MGAL_10B073723 (rRNA 2'-O-methyltransferase fibrillarin), Mytilus galloprovincialis

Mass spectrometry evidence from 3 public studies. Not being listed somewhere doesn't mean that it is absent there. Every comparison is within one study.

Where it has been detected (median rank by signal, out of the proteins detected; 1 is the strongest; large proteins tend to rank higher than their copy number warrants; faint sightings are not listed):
- hemocytes  #310 of 1100 (1 study)
- gill  #700 of 3600 (1 study)
- oocytes  #1200 of 2700 (1 study)